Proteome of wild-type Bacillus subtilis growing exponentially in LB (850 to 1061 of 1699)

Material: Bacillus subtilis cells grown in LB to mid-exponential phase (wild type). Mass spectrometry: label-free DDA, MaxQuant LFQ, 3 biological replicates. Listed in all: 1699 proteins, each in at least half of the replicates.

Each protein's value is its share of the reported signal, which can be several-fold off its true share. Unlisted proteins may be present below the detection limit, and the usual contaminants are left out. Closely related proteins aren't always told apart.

- sigB – RNA polymerase sigma-B factor  72 ppm
- xseA – Exodeoxyribonuclease 7 large subunit  72 ppm
- speH – S-adenosylmethionine decarboxylase proenzyme  71 ppm
- pksS – Polyketide biosynthesis cytochrome P450 PksS  71 ppm
- ypvA – Probable ATP-dependent helicase YpvA  71 ppm
- yvrH – Transcriptional regulatory protein YvrH  71 ppm
- ylmD – Purine nucleoside phosphorylase YlmD  71 ppm
- gamA – Glucosamine-6-phosphate deaminase 2  70 ppm
- ywbO – Uncharacterized protein YwbO  70 ppm
- bshB2 – Probable N-acetyl-alpha-D-glucosaminyl L-malate deacetylase 2  70 ppm
- yxjI – Uncharacterized protein YxjI  70 ppm
- truB – tRNA pseudouridine synthase B  69 ppm
- gabD – Succinate-semialdehyde dehydrogenase [NADP(+)]  69 ppm
- ydhE – Uncharacterized UDP-glucosyltransferase YdhE  69 ppm
- yqzC – Uncharacterized protein YqzC  68 ppm
- ysnA – dITP/XTP pyrophosphatase  68 ppm
- ycbG – Uncharacterized HTH-type transcriptional regulator YcbG  68 ppm
- dinG – 3'-5' exonuclease DinG  68 ppm
- yrbF – Sec translocon accessory complex subunit YrbF  68 ppm
- fliM – Flagellar motor switch protein FliM  68 ppm
- yutD – Putative antitoxin YutD  68 ppm
- yqiS – Probable phosphate butyryltransferase  68 ppm
- rlmCD – 23S rRNA (uracil-C(5))-methyltransferase RlmCD  67 ppm
- nudF – ADP-ribose pyrophosphatase  67 ppm
- holB – DNA polymerase III subunit delta'  67 ppm
- fhuC – Iron(3+)-hydroxamate import ATP-binding protein FhuC  67 ppm
- sftA – DNA translocase SftA  67 ppm
- yhdL – Probable anti-sigma-M factor YhdL  67 ppm
- folC – Dihydrofolate synthase/folylpolyglutamate synthase  67 ppm
- rocG – Catabolic NAD-specific glutamate dehydrogenase RocG  66 ppm
- tcyC – L-cystine import ATP-binding protein TcyC  66 ppm
- pbpH – Penicillin-binding protein H  65 ppm
- pbpA – Penicillin-binding protein 2A  65 ppm
- sirB – Sirohydrochlorin ferrochelatase  65 ppm
- nadD – Nicotinate-nucleotide adenylyltransferase  64 ppm
- cheC – CheY-P phosphatase CheC  64 ppm
- iolR – HTH-type transcriptional regulator IolR  64 ppm
- yjcH – Uncharacterized protein YjcH  64 ppm
- rsgA – Small ribosomal subunit biogenesis GTPase RsgA  63 ppm
- gapB – Glyceraldehyde-3-phosphate dehydrogenase 2  62 ppm
- trmD – tRNA (guanine-N(1)-)-methyltransferase  62 ppm
- pabA – Aminodeoxychorismate/anthranilate synthase component 2  62 ppm
- ilvD – Dihydroxy-acid dehydratase  62 ppm
- yabB – Probable RNA methyltransferase YabB  61 ppm
- menD – 2-succinyl-5-enolpyruvyl-6-hydroxy-3-cyclohexene-1-carboxylate synthase  61 ppm
- aroK – Shikimate kinase  61 ppm
- sunS – SPbeta prophage-derived glycosyltransferase SunS  61 ppm
- fliG – Flagellar motor switch protein FliG  60 ppm
- prpC – Protein phosphatase PrpC  60 ppm
- yqeM – Putative methyltransferase YqeM  59 ppm
- rnz – Ribonuclease Z  59 ppm
- ypcP – 5'-3' exonuclease  59 ppm
- yhaQ – Uncharacterized ABC transporter ATP-binding protein YhaQ  59 ppm
- ywdI – Uncharacterized protein YwdI  59 ppm
- comEB – ComE operon protein 2  59 ppm
- rpmGB – Large ribosomal subunit protein bL33B  59 ppm
- dus1 – Probable tRNA-dihydrouridine synthase 1  59 ppm
- ylbN – Uncharacterized protein YlbN  59 ppm
- ytxH – Uncharacterized protein YtxH  59 ppm
- thyA1 – Thymidylate synthase 1  58 ppm
- pheA – Prephenate dehydratase  58 ppm
- ugtP – Processive diacylglycerol beta-glucosyltransferase  58 ppm
- dnaC – Replicative DNA helicase DnaC  58 ppm
- nagA – N-acetylglucosamine-6-phosphate deacetylase  58 ppm
- folB – Dihydroneopterin aldolase  58 ppm
- kapB – Kinase-associated lipoprotein B  57 ppm
- gcvT – Aminomethyltransferase  57 ppm
- yokF – SPbeta prophage-derived endonuclease YokF  57 ppm
- gltT – Proton/sodium-glutamate symport protein  57 ppm
- aroD – 3-dehydroquinate dehydratase  57 ppm
- ykuN – Probable flavodoxin 1  57 ppm
- bglP – PTS system beta-glucoside-specific EIIBCA component  57 ppm
- moeB – Molybdopterin-synthase adenylyltransferase  57 ppm
- khpB – RNA-binding protein KhpB  56 ppm
- bmrA – Multidrug resistance ABC transporter ATP-binding/permease protein BmrA  56 ppm
- znuC – High-affinity zinc uptake system ATP-binding protein ZnuC  56 ppm
- hepT – Heptaprenyl diphosphate synthase component 2  56 ppm
- fliW – Flagellar assembly factor FliW  56 ppm
- yonS – SPbeta prophage-derived uncharacterized lipoprotein YonS  56 ppm
- ytcJ – Putative amidohydrolase YtcJ  56 ppm
- yobJ – Uncharacterized protein YobJ  56 ppm
- gmuD – 6-phospho-beta-glucosidase GmuD  55 ppm
- treR – HTH-type transcriptional regulator TreR  55 ppm
- menG – Demethylmenaquinone methyltransferase  55 ppm
- yhdP – UPF0053 protein YhdP  55 ppm
- yhgE – Uncharacterized protein YhgE  55 ppm
- pbpB – Penicillin-binding protein 2B  55 ppm
- whiA – Probable cell division protein WhiA  54 ppm
- rsmI – Ribosomal RNA small subunit methyltransferase I  54 ppm
- lysC – Aspartokinase 2  54 ppm
- ybxB – Uncharacterized protein YbxB  54 ppm
- recN – DNA repair protein RecN  54 ppm
- dctA – C4-dicarboxylate transport protein  54 ppm
- citA – Citrate synthase 1  54 ppm
- rocF – Arginase  53 ppm
- yfmJ – Putative NADP-dependent oxidoreductase YfmJ  53 ppm
- ywlG – UPF0340 protein YwlG  53 ppm
- yqkF – Uncharacterized oxidoreductase YqkF  53 ppm
- dnmA – DNA methyltransferase A  53 ppm
- etfA – Electron transfer flavoprotein subunit alpha  53 ppm
- crh – HPr-like protein Crh  52 ppm
- tsaE – tRNA threonylcarbamoyladenosine biosynthesis protein TsaE  52 ppm
- lipL – Octanoyl-[GcvH]:protein N-octanoyltransferase  52 ppm
- nap – Uncharacterized carboxylesterase nap  52 ppm
- dltE – Uncharacterized oxidoreductase DltE  52 ppm
- ispA – Farnesyl diphosphate synthase  52 ppm
- minC – Septum site-determining protein MinC  51 ppm
- ypuI – Uncharacterized protein YpuI  51 ppm
- yuxH – Uncharacterized protein YuxH  51 ppm
- artP – Arginine-binding extracellular protein ArtP  51 ppm
- dfrA – Dihydrofolate reductase  51 ppm
- comA – Transcriptional regulatory protein ComA  51 ppm
- pdhI – Pyruvate dehydrogenase inhibitor  51 ppm
- yckB – Probable ABC transporter extracellular-binding protein YckB  51 ppm
- hmoB – Heme-degrading monooxygenase HmoB  51 ppm
- yceG – Uncharacterized protein YceG  51 ppm
- darB – Cyclic di-AMP receptor B  50 ppm
- yxaF – Uncharacterized HTH-type transcriptional regulator YxaF  50 ppm
- argR – Arginine repressor  50 ppm
- cheB – Protein-glutamate methylesterase/protein-glutamine glutaminase  50 ppm
- fliT – Flagellar protein FliT  50 ppm
- pnbA – Para-nitrobenzyl esterase  50 ppm
- iolG – Inositol 2-dehydrogenase/D-chiro-inositol 3-dehydrogenase  50 ppm
- yhfP – Putative quinone oxidoreductase YhfP  50 ppm
- yjcN – Uncharacterized protein YjcN  49 ppm
- ykoM – Uncharacterized HTH-type transcriptional regulator YkoM  49 ppm
- yfjO – Uncharacterized RNA methyltransferase YfjO  49 ppm
- pdaC – Peptidoglycan-N-acetylmuramic acid deacetylase PdaC  49 ppm
- htrB – Serine protease Do-like HtrB  49 ppm
- yjbI – Group 2 truncated hemoglobin YjbI  49 ppm
- dgk – Deoxyguanosine kinase  49 ppm
- nos – Nitric oxide synthase oxygenase  49 ppm
- ruvB – Holliday junction branch migration complex subunit RuvB  49 ppm
- yitL – Uncharacterized protein YitL  49 ppm
- scmK – N-acetyl-S-(2-succino)cysteine monooxygenase  49 ppm
- tagA – N-acetylglucosaminyldiphosphoundecaprenol N-acetyl-beta-D-mannosaminyltransferase  49 ppm
- secY – Protein translocase subunit SecY  49 ppm
- ykvS – Uncharacterized protein YkvS  49 ppm
- purC – Phosphoribosylaminoimidazole-succinocarboxamide synthase  49 ppm
- ymfI – Uncharacterized oxidoreductase YmfI  49 ppm
- yvyI – Putative mannose-6-phosphate isomerase YvyI  48 ppm
- ypmS – Uncharacterized protein YpmS  48 ppm
- clpQ – ATP-dependent protease subunit ClpQ  48 ppm
- purD – Phosphoribosylamine--glycine ligase  48 ppm
- ysmA – Uncharacterized protein YsmA  48 ppm
- yhcH – Uncharacterized ABC transporter ATP-binding protein YhcH  48 ppm
- rocD – Ornithine aminotransferase  47 ppm
- tcyP – L-cystine uptake protein TcyP  47 ppm
- csbB – Putative glycosyltransferase CsbB  47 ppm
- ytxG – UPF0478 protein YtxG  47 ppm
- coaE – Dephospho-CoA kinase  47 ppm
- ywiB – Uncharacterized beta-barrel protein YwiB  47 ppm
- yrzB – UPF0473 protein YrzB  47 ppm
- ysoA – TPR repeat-containing protein YsoA  46 ppm
- ytnA – Uncharacterized amino acid permease YtnA  46 ppm
- folK – 2-amino-4-hydroxy-6-hydroxymethyldihydropteridine pyrophosphokinase  46 ppm
- ythP – Uncharacterized ABC transporter ATP-binding protein YthP  46 ppm
- tdk – Thymidine kinase  46 ppm
- ykrK – Uncharacterized protein YkrK  46 ppm
- yvbH – Uncharacterized protein YvbH  46 ppm
- mcpC – Methyl-accepting chemotaxis protein McpC  46 ppm
- yjbM – GTP pyrophosphokinase YjbM  46 ppm
- ytlQ – Uncharacterized protein YtlQ  45 ppm
- mltG – Endolytic murein transglycosylase  45 ppm
- sigH – RNA polymerase sigma-H factor  45 ppm
- pncA – Uncharacterized isochorismatase family protein PncA  45 ppm
- pcrB – Heptaprenylglyceryl phosphate synthase  45 ppm
- walK – Sensor histidine kinase WalK  45 ppm
- proI – Pyrroline-5-carboxylate reductase 2  45 ppm
- yfmF – Fe(3+)-citrate import ATP-binding protein YfmF  45 ppm
- dynA – Dynamin-like protein A  45 ppm
- msrA – Peptide methionine sulfoxide reductase MsrA  44 ppm
- pksJ – Polyketide synthase PksJ  44 ppm, seen in 2 of 3
- rph – Rifampicin phosphotransferase  44 ppm
- mrnC – Mini-ribonuclease 3  44 ppm
- ung – Uracil-DNA glycosylase  44 ppm
- rnhC – Ribonuclease HIII  44 ppm
- prmA – Ribosomal protein L11 methyltransferase  44 ppm
- yacD – Putative peptidyl-prolyl cis-trans isomerase YacD  44 ppm
- rulQ – RNA-binding protein YlxQ  44 ppm
- gcvPA – Probable glycine dehydrogenase (decarboxylating) subunit 1  44 ppm
- purM – Phosphoribosylformylglycinamidine cyclo-ligase  44 ppm
- ytrF – ABC transporter permease YtrF  43 ppm
- ybaJ – Uncharacterized methyltransferase YbaJ  43 ppm
- ccpN – Transcriptional repressor CcpN  43 ppm
- ohrR – Organic hydroperoxide resistance transcriptional regulator  43 ppm
- thiM – Hydroxyethylthiazole kinase  43 ppm
- iscS2 – Putative cysteine desulfurase IscS 2  43 ppm
- galT – Galactose-1-phosphate uridylyltransferase  43 ppm
- pfyP – Blue-light photoreceptor  43 ppm
- mgfK – Gluconeogenesis factor  42 ppm
- yneT – Uncharacterized protein YneT  42 ppm
- yurT – Uncharacterized protein YurT  42 ppm
- mutL – DNA mismatch repair protein MutL  42 ppm
- glvA – Maltose-6'-phosphate glucosidase  42 ppm
- yfhB – Uncharacterized isomerase YfhB  42 ppm
- rpsT – Small ribosomal subunit protein bS20  42 ppm
- yvaP – Uncharacterized HTH-type transcriptional regulator YvaP  42 ppm
- mnmM – tRNA (mnm(5)s(2)U34)-methyltransferase  42 ppm
- addA – ATP-dependent helicase/nuclease subunit A  41 ppm
- sigW – ECF RNA polymerase sigma factor SigW  41 ppm
- yhaH – Uncharacterized membrane protein YhaH  41 ppm
- mntB – Manganese transport system ATP-binding protein MntB  41 ppm
- yugP – Putative membrane protease YugP  41 ppm
- yaaN – Uncharacterized protein YaaN  40 ppm
- motB – Motility protein B  40 ppm
- yknW – Membrane protein YknW  40 ppm
- glnR – HTH-type transcriptional regulator GlnR  40 ppm
- hrcA – Heat-inducible transcription repressor HrcA  40 ppm
- yvrO – Uncharacterized ABC transporter ATP-binding protein YvrO  39 ppm
- pyrP – Uracil permease  39 ppm
- ywpF – Uncharacterized protein YwpF  39 ppm